## Sus scrofa TBC1D1, TBC1 domain family member 1

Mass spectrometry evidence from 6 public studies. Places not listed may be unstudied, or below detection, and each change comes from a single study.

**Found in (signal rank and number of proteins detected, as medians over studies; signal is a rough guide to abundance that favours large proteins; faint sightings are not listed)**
• pituitary gland [no. 1500 of 6400 (1 study)]
• jejunum [no. 1800 of 3500 (1 study)]
• lung [no. 2800 of 6100 (1 study)]
• ileum [no. 2100 of 3300 (1 study)]
• peripheral blood mononuclear cells [no. 2000 of 2800 (1 study)]
• longissimus dorsi muscle [no. 2900 of 5100 (1 study)]
• pancreatic ductal organoids [no. 4000 of 8300 (1 study)]

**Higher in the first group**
• longissimus dorsi muscle of small-body Lijiang pigs; 6 months vs 0 months old, small-body Lijiang pigs: 1.7-fold (n=3)